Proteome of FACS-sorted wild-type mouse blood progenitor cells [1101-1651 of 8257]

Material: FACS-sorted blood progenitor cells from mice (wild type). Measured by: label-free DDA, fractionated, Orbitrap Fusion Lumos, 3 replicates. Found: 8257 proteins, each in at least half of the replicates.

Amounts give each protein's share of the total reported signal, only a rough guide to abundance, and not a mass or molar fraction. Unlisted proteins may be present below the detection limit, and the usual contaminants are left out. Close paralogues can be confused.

rank,gene,abundance (%)
1101,Cpsf2,0.017
1102,Dnajc3,0.017
1103,Wdr3,0.017
1104,Gatad2a,0.017
1105,Samhd1,0.017
1106,Nnt,0.017
1107,Ankrd17,0.017
1108,Poldip3,0.017
1109,Pygb,0.017
1110,Nomo1,0.017
1111,Gtf2f2,0.016
1112,Bag6,0.016
1113,Esyt1,0.016
1114,Snx1,0.016
1115,Rbm17,0.016
1116,Slc25a13,0.016
1117,Prpf3,0.016
1118,Dnajc13,0.016
1119,Ncbp1,0.016
1120,Ctbp2,0.016
1121,Nifk,0.016
1122,Usp9x,0.016
1123,Zc3hav1,0.016
1124,Ppp5c,0.016
1125,Xpo5,0.016
1126,Sh3bgrl,0.016
1127,Pcnp,0.016
1128,Ppp2r1b,0.016
1129,Cpsf3,0.016
1130,Nckap1l,0.016
1131,Got1,0.016
1132,Rbm8a,0.016
1133,Pak1ip1,0.016
1134,Ap1m1,0.016
1135,Pabpn1,0.016
1136,Trim25,0.016
1137,Crlf3,0.016
1138,Rbm4,0.016
1139,Casp8,0.016
1140,Nxf1,0.016
1141,Pfkm,0.016
1142,Chmp4b,0.016
1143,Luc7l3,0.016
1144,Ewsr1,0.016
1145,Cd44,0.016
1146,Prpf4,0.016
1147,Marcksl1,0.016
1148,Thumpd1,0.016
1149,Septin6,0.016
1150,Emc1,0.016
1151,Acaa1a/Acaa1b,0.016
1152,Ubr5,0.016
1153,Gfm1,0.016
1154,Eci1,0.016
1155,Ndufs2,0.016
1156,Kif11,0.016
1157,Hnrnph2,0.016
1158,Akap8,0.015
1159,Phf5a,0.015
1160,Tpd52l2,0.015
1161,Ik,0.015
1162,Safb,0.015
1163,Ube3a,0.015
1164,Ctnnbl1,0.015
1165,Nudt21,0.015
1166,Rfc4,0.015
1167,Plin3,0.015
1168,Rnmt,0.015
1169,Mdc1,0.015
1170,Sacs,0.015
1171,Otulin,0.015
1172,Rpa2,0.015
1173,Cops5,0.015
1174,Sephs1,0.015
1175,Sash3,0.015
1176,Ripk3,0.015
1177,Opa1,0.015
1178,Gtpbp1,0.015
1179,Atp5me,0.015
1180,Ap3b1,0.015
1181,Akr1a1,0.015
1182,Gpx4,0.015
1183,Trmt112,0.015
1184,Dync1li1,0.015
1185,Fkbp5,0.015
1186,Ctsz,0.015
1187,Cope,0.015
1188,Ppif,0.015
1189,Magoh/Magohb,0.015
1190,Gpd2,0.015
1191,Cops3,0.015
1192,Elp3,0.015
1193,Itpa,0.015
1194,Rpl27,0.015
1195,Itgb2,0.015
1196,Vwa5a,0.015
1197,Pxn,0.015
1198,Psmd8,0.015
1199,Tomm40,0.015
1200,Por,0.015
1201,Asns,0.015
1202,Nutf2,0.015
1203,Ap2m1,0.015
1204,Adrm1,0.015
1205,Ikzf1,0.015
1206,Zc3h11a,0.015
1207,Tecr,0.015
1208,Ap2a2,0.015
1209,Rab6a,0.015
1210,Ctcf,0.015
1211,Hspbp1,0.015
1212,Plod3,0.015
1213,Wdr75,0.015
1214,Ubqln1,0.015
1215,Dctn2,0.015
1216,Naa10,0.015
1217,Usp10,0.014
1218,Stag2,0.014
1219,Bud31,0.014
1220,Aldh16a1,0.014
1221,Ptgr1,0.014
1222,Thoc2,0.014
1223,Stat3,0.014
1224,Nup160,0.014
1225,Pfdn5,0.014
1226,Uso1,0.014
1227,Cpsf1,0.014
1228,Cherp,0.014
1229,Git2,0.014
1230,Hmox2,0.014
1231,Pdxk,0.014
1232,Polr1a,0.014
1233,Def6,0.014
1234,Zfr,0.014
1235,Gls,0.014
1236,Skp1,0.014
1237,Mcmbp,0.014
1238,Sec24c,0.014
1239,Ipo9,0.014
1240,Cars1,0.014
1241,Rnf40,0.014
1242,Rrp9,0.014
1243,Mapkapk2,0.014
1244,Iars2,0.014
1245,Tp53bp1,0.014
1246,Pfkp,0.014
1247,Snrpg,0.014
1248,Metap1,0.014
1249,Cyc1,0.014
1250,Prkcd,0.014
1251,Lrpap1,0.014
1252,Ankrd44,0.014
1253,Wdr77,0.014
1254,Rrm2,0.014
1255,Pum1,0.014
1256,Jpt1,0.014
1257,Kcnab2,0.014
1258,Prkar1a,0.014
1259,Cab39,0.014
1260,Dync1i2,0.014
1261,Cul2,0.014
1262,Wapl,0.014
1263,Prim2,0.014
1264,Actc1/Acta1/Actg2,0.014
1265,Mta1,0.014
1266,Pold2,0.014
1267,Grk2,0.014
1268,Cnn3,0.013
1269,Rpa3,0.013
1270,Dgkz,0.013
1271,Dnajb11,0.013
1272,Ndufs3,0.013
1273,Anxa7,0.013
1274,Glyr1,0.013
1275,Ethe1,0.013
1276,Me2,0.013
1277,Apeh,0.013
1278,Lsm4,0.013
1279,Myg1,0.013
1280,Atox1,0.013
1281,Btf3l4,0.013
1282,Csk,0.013
1283,Brd4,0.013
1284,Gatad2b,0.013
1285,Spn,0.013
1286,Mad2l1,0.013
1287,Dhx29,0.013
1288,Rbm28,0.013
1289,Sec13,0.013
1290,Cpne1,0.013
1291,Sin3a,0.013
1292,Commd2,0.013
1293,Akap13,0.013
1294,Pcmt1,0.013
1295,Ipo4,0.013
1296,Cebpz,0.013
1297,Trrap,0.013
1298,Pspc1,0.013
1299,Ppp6r1,0.013
1300,Nudcd2,0.013
1301,Elp2,0.013
1302,Clasp1,0.013
1303,Fis1,0.013
1304,Aco1,0.013
1305,Nop14,0.013
1306,Gpd1l,0.013
1307,Idh3g,0.013
1308,Vat1,0.013
1309,Emg1,0.013
1310,Rfc1,0.013
1311,Wiz,0.013
1312,Gps1,0.013
1313,Vasp,0.013
1314,Rab5c,0.013
1315,Wdr46,0.013
1316,Uqcrb,0.013
1317,Anxa11,0.013
1318,Ampd2,0.013
1319,Capn1,0.013
1320,Gigyf2,0.013
1321,Mcts1,0.013
1322,Ube2m,0.013
1323,Lman2,0.013
1324,Sdf2l1,0.013
1325,Scfd1,0.013
1326,Sar1b,0.013
1327,Xpnpep1,0.013
1328,Ctnnd1,0.013
1329,Mphosph10,0.013
1330,Heatr3,0.013
1331,Hmgcl,0.013
1332,Rad21,0.013
1333,Trip12,0.013
1334,Nol6,0.013
1335,Cnpy2,0.013
1336,Prg2,0.013
1337,Rab2a,0.013
1338,Usp4,0.013
1339,Rsu1,0.013
1340,Taok3,0.013
1341,Morc3,0.013
1342,Ppp4r3a,0.013
1343,Ttll12,0.013
1344,Golga4,0.013
1345,Colgalt1,0.013
1346,Clip1,0.013
1347,Rbm10,0.012
1348,Gga1,0.012
1349,Larp7,0.012
1350,Tmem94,0.012
1351,Coro2a,0.012
1352,Ciapin1,0.012
1353,Mrto4,0.012
1354,Cstf3,0.012
1355,Ddx20,0.012
1356,Tial1,0.012
1357,Atp6v1e1,0.012
1358,Parvg,0.012
1359,Anapc1,0.012
1360,Arpp19,0.012
1361,Cpne3,0.012
1362,Ppp4r2,0.012
1363,Utp18,0.012
1364,Tmed9,0.012
1365,Ppp6r3,0.012
1366,Prp4k,0.012
1367,Ndufa2,0.012
1368,Kif2c,0.012
1369,Gnb1,0.012
1370,Hmbs,0.012
1371,Ebna1bp2,0.012
1372,Arhgap17,0.012
1373,Rap1gds1,0.012
1374,Spcs2,0.012
1375,Ivd,0.012
1376,Hbb-y,0.012
1377,Arhgap1,0.012
1378,Impa2,0.012
1379,Pitpna,0.012
1380,Prpsap2,0.012
1381,Gatd3,0.012
1382,Ass1,0.012
1383,Eps15l1,0.012
1384,Ncaph,0.012
1385,Tnpo3,0.012
1386,Dock11,0.012
1387,Xab2,0.012
1388,Ube2k,0.012
1389,Gtf2f1,0.012
1390,Snrpc,0.012
1391,Decr1,0.012
1392,Nup54,0.012
1393,Bms1,0.012
1394,Frg1,0.012
1395,Vps26a,0.012
1396,Bola2,0.012
1397,Rac1/Rac3,0.012
1398,Ptpn7,0.012
1399,Cand2,0.012
1400,Hibch,0.012
1401,Add1,0.012
1402,Ppih,0.012
1403,Mbd3,0.012
1404,Mapre2,0.012
1405,Ppp6c,0.012
1406,Atp5mg,0.012
1407,Nol11,0.012
1408,Pafah1b2,0.012
1409,Ptpn18,0.012
1410,Ptpn11,0.012
1411,Sltm,0.012
1412,Anxa2,0.012
1413,Hypk,0.012
1414,Golgb1,0.012
1415,Scp2,0.012
1416,Eefsec,0.012
1417,Stfa3,0.012
1418,Ap1g1,0.012
1419,Atad2,0.012
1420,Pcm1,0.012
1421,Pmpca,0.012
1422,Timm8a1,0.012
1423,Ap3d1,0.012
1424,Srsf5,0.012
1425,Prdx4,0.012
1426,Nufip2,0.012
1427,Usp47,0.012
1428,Cox7a2,0.012
1429,Rtn3,0.012
1430,Tbl1x,0.011
1431,Chd8,0.011
1432,Kit,0.011
1433,Cd34,0.011
1434,Eef1e1,0.011
1435,Pcnt,0.011
1436,Ehmt1,0.011
1437,Rock2,0.011
1438,Ppp1r12a,0.011
1439,Ifi47,0.011
1440,Lamp1,0.011
1441,Lsm2,0.011
1442,Ugp2,0.011
1443,Phf6,0.011
1444,Pitpnb,0.011
1445,Smarcb1,0.011
1446,Uap1l1,0.011
1447,Stk10,0.011
1448,Srsf10,0.011
1449,Pla2g4a,0.011
1450,Nemf,0.011
1451,Tsfm,0.011
1452,Mad1l1,0.011
1453,Sbds,0.011
1454,Pfdn6,0.011
1455,Nhp2,0.011
1456,Rasgrp2,0.011
1457,Edc3,0.011
1458,Vbp1,0.011
1459,Apip,0.011
1460,Adam10,0.011
1461,Cyfip2,0.011
1462,Eea1,0.011
1463,Pole,0.011
1464,Lrrc40,0.011
1465,Bcat2,0.011
1466,gag-pol,0.011
1467,Nisch,0.011
1468,Dpf2,0.011
1469,Ube4b,0.011
1470,Ndufab1,0.011
1471,Cbr1,0.011
1472,Top3b,0.011
1473,Sod2,0.011
1474,Nbeal2,0.011
1475,Flot2,0.011
1476,Tsr1,0.011
1477,Nup88,0.011
1478,Nup85,0.011
1479,Atl3,0.011
1480,Tbca,0.011
1481,Ddx24,0.011
1482,Copg2,0.011
1483,Pold3,0.011
1484,Brix1,0.011
1485,Bcas2,0.011
1486,Pwp1,0.011
1487,Topbp1,0.011
1488,Ccdc47,0.011
1489,Acsl1,0.011
1490,Rbm26,0.011
1491,Ada,0.011
1492,Cox6a1,0.011
1493,Ezh2,0.011
1494,Vcpip1,0.011
1495,Tfg,0.011
1496,Dtymk,0.011
1497,Rab1b,0.011
1498,Skic8,0.011
1499,Adprh,0.011
1500,Irf2bp1,0.011
1501,Cdc23,0.011
1502,LRWD1,0.011
1503,Nit2,0.011
1504,Stat1,0.011
1505,Wdr82,0.011
1506,Timm50,0.011
1507,Suz12,0.011
1508,Ppp1cb,0.011
1509,Mesd,0.011
1510,Dna2,0.011
1511,Anapc5,0.011
1512,Dcaf13,0.011
1513,Ppp3ca,0.011
1514,Dbt,0.011
1515,Mrps22,0.011
1516,Apobec3,0.011
1517,Map4k1,0.011
1518,Ndufa9,0.011
1519,Pacsin2,0.011
1520,Mtr,0.011
1521,Srcap,0.011
1522,Tpm4,0.011
1523,Qki,0.011
1524,Ctdp1,0.011
1525,Fkbp8,0.011
1526,Dhx36,0.011
1527,Acadm,0.011
1528,Acy1,0.011
1529,Tfip11,0.011
1530,Slc25a11,0.011
1531,Rpap3,0.011
1532,Hpf1,0.01
1533,Prkacb,0.01
1534,Gmpr2,0.01
1535,Ppp1r8,0.01
1536,Chchd3,0.01
1537,Ppwd1,0.01
1538,Rreb1,0.01
1539,Pmpcb,0.01
1540,Fam3c,0.01
1541,Igf2bp2,0.01
1542,Dido1,0.01
1543,Pik3r1,0.01
1544,Fkbp15,0.01
1545,Apbb1ip,0.01
1546,Prkar2b,0.01
1547,Lyz2,0.01
1548,Cbl,0.01
1549,Naa25,0.01
1550,Polr2e,0.01
1551,Ssr4,0.01
1552,Hdac2,0.01
1553,Pus7l,0.01
1554,Btaf1,0.01
1555,Epb41l2,0.01
1556,Uqcrh,0.01
1557,Chaf1a,0.01
1558,Hk3,0.01
1559,Ncoa5,0.01
1560,Seh1l,0.01
1561,Pwp2,0.01
1562,Eps15,0.01
1563,Tbcd,0.01
1564,Zc3h4,0.01
1565,Tsnax,0.01
1566,Usp24,0.01
1567,M6pr,0.01
1568,Drg2,0.01
1569,Tomm22,0.01
1570,Kctd12,0.01
1571,Ncor1,0.01
1572,Add3,0.01
1573,Eif2b4,0.01
1574,Rab8a,0.01
1575,Hsd17b12,0.01
1576,Polr2h,0.01
1577,Dera,0.01
1578,Lnpep,0.01
1579,Rnf20,0.01
1580,Plcb2,0.01
1581,Ints7,0.01
1582,Ehd1,0.01
1583,Sbf1,0.01
1584,Clta,0.01
1585,Ndufv2,0.01
1586,Vamp8,0.01
1587,Cdk11b,0.01
1588,Rhog,0.01
1589,Actn1,0.01
1590,Dnpep,0.01
1591,Bacc1,0.01
1592,Pgm2,0.01
1593,Trnt1,0.01
1594,Spag7,0.01
1595,Ripk1,0.01
1596,Lig3,0.01
1597,Slc4a1ap,0.0099
1598,Rpl39,0.0099
1599,Lsm12,0.0099
1600,Nt5dc2,0.0099
1601,Ccdc12,0.0099
1602,Mov10,0.0099
1603,Hspa4l,0.0099
1604,Get3,0.0099
1605,Pkn1,0.0099
1606,Pfdn1,0.0099
1607,Sh3kbp1,0.0099
1608,Pnkp,0.0099
1609,Dnmt3b,0.0098
1610,Ints4,0.0098
1611,Arih1,0.0098
1612,Itga4,0.0098
1613,Clic4,0.0098
1614,Cul5,0.0098
1615,Ankfy1,0.0098
1616,Sf3b6,0.0098
1617,Gar1,0.0098
1618,Bod1l,0.0098
1619,Psmg1,0.0098
1620,Cox17,0.0098
1621,Kpna4,0.0098
1622,Wdr18,0.0098
1623,Kpna1,0.0098
1624,Plek,0.0098
1625,Rbm27,0.0097
1626,Memo1,0.0097
1627,Sms,0.0097
1628,Aarsd1,0.0097
1629,Cfdp1,0.0097
1630,Snx3,0.0097
1631,Phpt1,0.0097
1632,Ncf4,0.0097
1633,Aamp,0.0097
1634,Txndc17,0.0097
1635,Nle1,0.0097
1636,Epb41,0.0097
1637,Cbx1,0.0097
1638,Gmfb,0.0097
1639,Fubp3,0.0096
1640,Tpm1,0.0096
1641,Arhgap4,0.0096
1642,Ubxn1,0.0096
1643,Rrp1,0.0096
1644,Ankrd13a,0.0096
1645,Dhx38,0.0096
1646,env,0.0096
1647,Dip2b,0.0096
1648,Clns1a,0.0096
1649,Atp2a3,0.0096
1650,As3mt,0.0096
1651,Ddx47,0.0096